Eef1a2 (Elongation factor 1-alpha 2) in Mus musculus [P62631]

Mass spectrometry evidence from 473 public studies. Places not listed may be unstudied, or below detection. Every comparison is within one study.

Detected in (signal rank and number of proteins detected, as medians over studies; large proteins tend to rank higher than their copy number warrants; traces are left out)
midbrain	#11 of 5100 (1 study)
hippocampal graft (Homo sapiens with Mus musculus)	#26 of 7600 (1 study)
reticulocytes	#15 of 2000 (1 study)
dorsal root ganglion	#70 of 7900 (3 studies, 18 to 580)
forebrain excitatory neurons	#55 of 4700 (1 study)
quadriceps muscle	#49 of 3100 (3 studies, 29 to 55)
tibialis anterior muscle	#42 of 1900 (4 studies, 39 to 80)
muscle-tendon junction	#57 of 3400 (1 study)
muscle	#63 of 3500 (3 studies, 57 to 65)
gastrocnemius muscle	#56 of 2300 (8 studies, middle half 40 to 72)
rectus femoris muscle	#65 of 2700 (1 study)
motor cortex	#58 of 2100 (1 study)
soleus muscle	#86 of 3500 (8 studies, middle half 76 to 110)
brainstem	#100 of 5000 (2 studies)
left atrium	#110 of 5300 (2 studies, 94 to 120)
triceps brachii muscle	#69 of 2000 (1 study)
heart left ventricle	#80 of 2500 (8 studies, middle half 68 to 100)
skeletal muscle	#88 of 3000 (18 studies, middle half 52 to 110)
tendon	#99 of 3600 (1 study)
right atrium	#120 of 5500 (2 studies, 110 to 140)
striatum	#120 of 4700 (11 studies, middle half 74 to 240)
heart	#100 of 3300 (37 studies, middle half 77 to 160)
extensor digitorum longus muscle	#110 of 3400 (2 studies, 60 to 150)
left ventricle	#130 of 4600 (7 studies, 43 to 170)
Purkinje cells	#97 of 2600 (1 study)
corpus callosum	#140 of 5100 (2 studies, 75 to 200)
hippocampal CA pyramidal cell layer	#120 of 3800 (1 study)
heart infarct border zone	#100 of 2900 (1 study)
hypothalamus	#120 of 3900 (9 studies, middle half 71 to 280)
flexor digitorum brevis muscle	#86 of 1700 (1 study)
brain	#150 of 4400 (48 studies, middle half 94 to 240)
thalamus	#170 of 5200 (2 studies, 110 to 230)
right ventricle	#170 of 4800 (4 studies, 76 to 240)
diaphragm	#190 of 6100 (1 study)
cerebellum	#140 of 3600 (11 studies, middle half 88 to 190)
dentate gyrus granule cell layer	#160 of 3700 (1 study)
kidney glomerulus	#240 of 8800 (1 study)
cerebral cortex	#180 of 4400 (16 studies, middle half 120 to 270)
medial prefrontal cortex	#140 of 2400 (1 study)
peripheral nerve	#150 of 2900 (1 study)
primary neurons	#280 of 9200 (1 study)
spinal cord	#170 of 3300 (6 studies, 60 to 400)
cortex	#160 of 2500 (5 studies, 47 to 460)
hippocampus	#200 of 4100 (46 studies, middle half 120 to 270)
neuroblastoma tumor	#290 of 8200 (2 studies, 200 to 390)
frontal cortex	#210 of 4200 (3 studies, 200 to 340)
prefrontal cortex	#240 of 5600 (4 studies, 79 to 810)
Pfa1 embryonic fibroblasts	#160 of 1900 (1 study)
olfactory bulb	#230 of 3600 (3 studies, 230 to 410)
cardiomyocytes	#150 of 1600 (4 studies, 86 to 160)
nucleus accumbens	#180 of 1700 (4 studies, 110 to 350)
skeletal muscle fibers	#180 of 1700 (2 studies, 160 to 200)
cortico-hippocampal neurons	#270 of 3800 (1 study)
neural retina	#400 of 6200 (2 studies, 280 to 520)
cardiac outflow tract	#410 of 6200 (1 study)
retina	#350 of 4400 (13 studies, middle half 220 to 530)
ventral tegmental area	#320 of 3200 (1 study)
ventral mesencephalon	#220 of 1500 (1 study)
cultured hippocampal neurons	#400 of 4400 (1 study)
medial forebrain bundle	#240 of 1500 (1 study)
hippocampal neurons	#530 of 7300 (2 studies, 470 to 590)
Neuro-2a cells	#450 of 5200 (4 studies, 16 to 970)
sciatic nerve	#470 of 5500 (6 studies, 160 to 1100)
hippocampal slice culture	#270 of 1800 (1 study)
pluripotent stem cells	#570 of 7000 (1 study)
mixed forebrain culture	#400 of 3300 (1 study)
cytotoxic T cells	#590 of 6800 (2 studies, 320 to 860)
caudate putamen	#290 of 1500 (1 study)
cerebral microvessels	#370 of 2300 (1 study)
calvaria	#520 of 4600 (1 study)
RAW264.7 cells (Mus musculus with Streptococcus suis)	#420 of 2800 (1 study)
circle of Willis	#530 of 4000 (1 study)
femur	#670 of 6200 (1 study)
suprachiasmatic nucleus	#340 of 1500 (1 study)
NSC-34 cells	#710 of 6300 (1 study)
bone marrow-derived macrophages	#630 of 4900 (4 studies, 460 to 4000)
thoracic aorta	#880 of 7900 (1 study)
cortical neurons	#750 of 5200 (8 studies, middle half 660 to 1000)
inhibitory forebrain neurons	#640 of 3800 (1 study)
colon (Mus musculus with Citrobacter rodentium)	#720 of 4700 (1 study)
intestinal crypts	#760 of 4100 (1 study)
brain interstitial fluid	#270 of 510 (1 study)
embryonic heart ventricle	#290 of 500 (1 study)
LSK hematopoietic stem and progenitor cells	#520 of 1500 (1 study)
cortical neurons (Mus musculus with West Nile virus)	#940 of 4800 (1 study)
forebrain	#930 of 4700 (2 studies, 71 to 1800)
dentate gyrus	#840 of 3800 (2 studies, 230 to 1500)
cecal submucosal edema	#650 of 2100 (1 study)
aortic root	#740 of 2400 (1 study)
Renca cells	#460 of 920 (1 study)
bone marrow-derived macrophages (Mus musculus with Mycobacterium avium)	#700 of 2100 (1 study)
MEF cells	#1100 of 5100 (1 study)
lineage-negative bone marrow cells	#1000 of 4000 (1 study)
brown adipose tissue	#980 of 3800 (10 studies, middle half 680 to 2200)
pelvis	#1300 of 6100 (1 study)
astrocytes	#1400 of 6800 (2 studies, 370 to 2400)
blood plasma	#680 of 1600 (2 studies, 240 to 1100)
skin	#1300 of 5100 (2 studies, 360 to 2100)
cancer-associated fibroblasts	#1400 of 5500 (1 study)
bone marrow	#1700 of 7600 (2 studies, 1100 to 2200)
pancreatic islets	#1500 of 5700 (6 studies, 1200 to 2400)
forearm bone	#1600 of 6400 (1 study)
RAW264.7 cells	#1500 of 4900 (1 study)
embryonic cerebral cortex	#1700 of 6200 (2 studies, 760 to 2700)
GT1-7 cells	#1400 of 3700 (1 study)
cortical cultures	#1500 of 4200 (1 study)
lung tumor	#1600 of 4400 (1 study)
cortical cultures (Mus musculus with Human alphaherpesvirus 1)	#1500 of 4100 (1 study)
testis	#2100 of 7800 (4 studies, 15 to 5600)
brain endothelial cells	#1900 of 6400 (2 studies, 280 to 3600)
pancreas	#1500 of 3500 (2 studies, 22 to 2900)
aorta	#1600 of 4200 (2 studies, 600 to 2700)
cortical GFP-negative cells	#1600 of 3900 (2 studies, 1400 to 1800)
cortical astrocytes	#1600 of 3900 (2 studies, 750 to 2500)
lung	#2000 of 5700 (10 studies, middle half 1600 to 2500)
pancreatic epithelial cells	#2000 of 5400 (1 study)
nucleus pulposus	#1800 of 4300 (1 study)
colon	#2600 of 8200 (4 studies, 8 to 5700)
embryonic fibroblasts	#2400 of 6400 (9 studies, middle half 1400 to 2600)
MII oocytes	#2300 of 5200 (2 studies, 2200 to 2400)
MIN6 cells	#2900 of 8300 (1 study)
jejunum	#2700 of 6700 (2 studies, 390 to 4900)
CGR8 cells	#2600 of 6000 (1 study)
subcutaneous adipose tissue	#2600 of 6200 (2 studies, 440 to 4800)
immortalized bone marrow-derived macrophages	#1900 of 3200 (2 studies, 1600 to 2200)
mammary xenograft tumor (Homo sapiens with Mus musculus)	#3100 of 8100 (1 study)
forepaw	#2100 of 3500 (1 study)
paw skin	#2900 of 6900 (2 studies, 1500 to 4400)
visceral adipose tissue	#2900 of 6300 (2 studies, 920 to 4800)
neural progenitor cells	#2600 of 4600 (2 studies, 1300 to 3900)
ovary	#3200 of 6900 (2 studies, 2700 to 3700)
T-cell blasts	#2600 of 4100 (1 study)
back skin	#2500 of 3600 (1 study)
pericytes	#3000 of 5000 (1 study)
late 1-cell embryo	#3000 of 5200 (2 studies, 2900 to 3200)
reprogrammed hepatocytes	#2600 of 3800 (1 study)
cecum	#2900 of 4200 (1 study)
epididymal white adipose tissue	#3200 of 4800 (1 study)
large intestine	#4100 of 7300 (1 study)
microglia	#4100 of 7200 (4 studies, 22 to 5000)
embryo head	#4200 of 7400 (1 study)
bone marrow inflammatory monocytes	#4000 of 6700 (1 study)
Ba/F3 cells	#3800 of 5700 (1 study)
NIH-3T3 cells	#4200 of 6800 (1 study)
thymus	#4600 of 8000 (1 study)
blood progenitor cells	#4800 of 8300 (1 study)
gonadal white adipocytes	#4700 of 7600 (1 study)
ileum	#4200 of 6100 (1 study)
spinal cord macrophages	#5100 of 8400 (1 study)
intestine	#5200 of 8000 (1 study)
stomach	#5300 of 7700 (1 study)

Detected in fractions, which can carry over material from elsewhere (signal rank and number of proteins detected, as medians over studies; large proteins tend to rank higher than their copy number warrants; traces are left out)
heart left ventricle, soluble fraction	#26 of 3800 (1 study)
cerebral cortex, cytosol	#58 of 8200 (1 study)
cultured cancer cell lines, extracellular vesicles	#28 of 1400 (1 study)
gastrocnemius muscle, soluble fraction	#55 of 4300 (1 study)
brain, nucleus	#48 of 3100 (1 study)
hippocampus, cytosol	#77 of 7800 (1 study)
heart, decellularized extracellular matrix	#51 of 2600 (1 study)
skeletal muscle, soluble fraction	#56 of 3100 (1 study)
liver, nucleus	#58 of 2800 (1 study)
cerebral cortex, synaptic fraction	#46 of 1700 (1 study)
inferior colliculus, synaptosome-enriched P2 fraction	#85 of 4700 (1 study)
brain, pericentric heterochromatin	#83 of 2800 (1 study)
skeletal muscle, myofibrillar fraction	#54 of 1100 (1 study)
hippocampus, soluble fraction	#66 of 1500 (1 study)
skeletal muscle, cytosol	#79 of 1500 (1 study)
67NR cells, extracellular vesicles	#47 of 510 (1 study)
heart, membranes	#130 of 3800 (2 studies, 120 to 140)
blood serum, depleted of abundant proteins	#93 of 1700 (2 studies, 90 to 96)
cerebral cortex, synaptosomes	#190 of 6400 (2 studies, 130 to 250)
cortical neuron soma, soma	#180 of 5800 (1 study)
brain and spinal cord, myelin	#180 of 4400 (1 study)
cerebral cortex, synaptic membranes	#90 of 1100 (1 study)
striatum, synaptic membranes	#140 of 2700 (2 studies, 96 to 190)
TKE2 cells, extracellular vesicles	#99 of 1200 (1 study)
triceps brachii muscle, myofibrillar fraction	#63 of 460 (1 study)
brain, myelin	#76 of 640 (5 studies, 33 to 120)
skeletal muscle, insoluble fraction	#130 of 1800 (1 study)
cortical neuron neurites, neurites	#220 of 4500 (1 study)
hippocampus, autophagic vesicles	#140 of 1800 (1 study)
pancreatic stellate cells, culture medium	#55 of 260 (1 study)
brain, extracellular vesicles	#120 of 1300 (5 studies, 9 to 700)
striatum, synaptosomes	#230 of 4300 (2 studies, 220 to 240)
blood plasma, extracellular vesicles	#140 of 1500 (1 study)
hippocampus, synaptosomes	#280 of 4800 (5 studies, 160 to 820)
brown adipose tissue, mitochondria	#270 of 4300 (1 study)
liver, pericentric heterochromatin	#220 of 2100 (1 study)
hippocampus, P2 membrane fraction	#270 of 2900 (1 study)
cerebellum, synaptic membranes	#290 of 3000 (1 study)
triceps brachii muscle, soluble fraction	#140 of 720 (1 study)
synaptosomes	#260 of 2300 (2 studies, 130 to 390)
heart, mitochondria	#210 of 1300 (7 studies, 90 to 740)
striatum, extracellular vesicles	#170 of 790 (1 study)
brain, mitochondria	#320 of 2400 (3 studies, 180 to 400)
spinal cord, insoluble fraction	#430 of 3800 (1 study)
brain, membranes	#430 of 3700 (4 studies, 56 to 730)
hippocampus, synaptic membranes	#380 of 2900 (1 study)
brain, amyloid plaques	#180 of 610 (1 study)
sciatic nerve, myelin	#240 of 1000 (1 study)
brain, synaptosomes	#320 of 1800 (1 study)
cerebral cortex, synaptoneurosomes	#580 of 5500 (2 studies, 480 to 680)
striatum, crude synaptosomes	#230 of 830 (1 study)
prefrontal cortex, synaptic membranes	#470 of 3100 (1 study)
frontal cortex, synaptosomes	#520 of 3100 (1 study)
forebrain excitatory neurons, nucleus	#490 of 2100 (1 study)
retina, membranes	#710 of 4200 (1 study)
hippocampus, FACS-sorted mossy fiber synaptosomes	#630 of 2400 (1 study)
cancer-associated fibroblasts, culture medium	#800 of 3400 (1 study)
lung, nuclear extract	#1200 of 7400 (1 study)
brain microvessels, microvascular fragments	#1400 of 9100 (1 study)
brain, synaptoneurosomes	#1200 of 4300 (1 study)
bone marrow, cytoplasm	#2000 of 8000 (1 study)

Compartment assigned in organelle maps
cytoplasm (UniProt gives endoplasmic reticulum)	liver

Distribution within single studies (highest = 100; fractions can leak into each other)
right ventricle 100, left ventricle 86, left atrium 50, right atrium 45
skeletal muscle 100, heart 71, cerebellum 63, telencephalon 61, down to spleen 17
brain 100, liver 23, kidney 9
muscle-tendon junction 100, skeletal muscle 92, tendon 47
brain 100, liver 10, kidney 9
skeletal muscle 100, heart 49, brain 31, bone marrow 5, down to lung 1
dorsal root ganglion 100, dorsal spinal cord 70, sciatic nerve 27, paw skin 6
fractions of neural stem cells: cytosol 100, whole 73, nucleus 35

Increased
anti-CD40 (40 h) vs naive, in B cells purified from lymph nodes of adult C57BL/6 mice: 1.6-fold (n=3)
anti-CD40 + IL-4 (40 h) vs naive, in B cells purified from lymph nodes of adult C57BL/6 mice: 1.6-fold (n=3)
anti-IgM (40 h) vs naive, in B cells purified from lymph nodes of adult C57BL/6 mice: 2.8-fold (n=3)
anti-IgM + anti-CD40 (40 h) vs naive, in B cells purified from lymph nodes of adult C57BL/6 mice: 2.5-fold (n=3); this study has 2 more such comparisons
5 days after Trypanosoma brucei brucei infection vs before infection, in haptoglobin-knockout mice, in blood plasma of haptoglobin-knockout mice: quantified only in Hp-/-, infected (n=4)
4 weeks vs 1 week of age, in brain of C57BL/6J mice: 2.2-fold (n=9)
CD3/CD28 activation for 48 h vs non-stimulated, empty vector, in primary CD4+ T cells from mice transduced with an empty vector: 2.9-fold (n=4)
IgE and IL-33 vs untreated, in cultured primary mouse mast cells: 1.6-fold (n=4)
IL-4 and IL-33 vs untreated, in cultured primary mouse mast cells: 2.5-fold (n=4)
IgE, IL-4 and IL-33 vs untreated, in cultured primary mouse mast cells: 2.7-fold (n=4)
E15.5 vs E14, in neocortex lysate of CD-1 mice: 2-fold (n=3)
early diplotene vs late pachytene spermatocytes, in sorted male germ cells from mouse testis: 3.8-fold (n=3)
fluvastatin pre-treatment vs none, both LPS + IL-4 in cholesterol-free medium, in splenic B cells from adult C57BL/6J mice: 1.6-fold (n=4)

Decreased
actinomycin D (4 h) vs DMSO in unstimulated cells, in in vitro-differentiated OT-I effector cytotoxic T lymphocytes from mouse splenocytes: 2.9-fold (n=4)
CYLD-deficient vs wild-type, day 3 of reprogramming, in mouse embryonic fibroblasts and early iPSC colonies during reprogramming with Yamanaka factors: 1.7-fold (n=3)
CYLD-deficient vs wild-type, day 4 of reprogramming, in mouse embryonic fibroblasts and early iPSC colonies during reprogramming with Yamanaka factors: 1.8-fold (n=3)
COX10 knockout vs wild type, in gastrocnemius muscle of adult male mice: 1.8-fold (n=3)
Lrpprc knockout vs control, in Percoll-purified mitochondria from hearts of mice: 2.2-fold (n=3)
wild-type Citrobacter rodentium infection vs uninfected, in intestinal epithelial cells isolated from the colon of mice: 2.2-fold (n=2)
osmotic stress (sucrose 450 mosm/L, 24 h) vs control medium, both mock transfected, in mouse embryonic fibroblast (MEF) cells: 3.8-fold (n=5)

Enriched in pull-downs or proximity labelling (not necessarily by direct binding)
Advillin-Cre TurboID vs Cre-negative control, both given biotin water, in streptavidin pull-downs from L3-L5 dorsal root ganglia of adult mice fed biotin water: 7.2-fold (n=8)
B2 SINE 5' fragment RNA pull-down vs biotin-only pull-down, in sciatic nerve axoplasm of mice, pulled down with biotinylated RNA: 2.9-fold (n=3)

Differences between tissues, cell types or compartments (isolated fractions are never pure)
brain capillary fraction vs whole brain lysate, in Mus musculus: 5.1-fold lower (n=4)
isolated brain endothelial cells vs full brain tissue, in Mus musculus: 59-fold lower (n=4)
GFP-positive interneurons vs GFP-negative cells, both sham, in Mus musculus: 2.2-fold higher (n=6)
heart vs skeletal muscle, in Mus musculus: 1.4-fold lower (n=4)
kidney vs brain, in Mus musculus: 11-fold lower (n=2)
left atrium vs left ventricle, in heart tissue of mice: 1.7-fold lower (n=3)
liver vs brain, in Mus musculus: 4.4-fold lower (n=2)
liver vs brain, in Mus musculus: 9.9-fold lower (n=2)
nucleus vs whole cell input, in mouse neural stem cells: 2.1-fold lower (n=4)
nucleus vs cytosol, in mouse neural stem cells: 2.9-fold lower (n=4)
right atrium vs right ventricle, in heart tissue of mice: 2.2-fold lower (n=3)
epithelial cell-enriched fraction vs whole jejunum tissue, in Mus musculus: 1.6-fold lower (n=9)
tendon vs central muscle, in soleus muscle of mice, dissected into parts: 1.9-fold lower (n=4)
tendon vs muscle-tendon junction, in soleus muscle of mice, dissected into parts: 2.1-fold lower (n=4)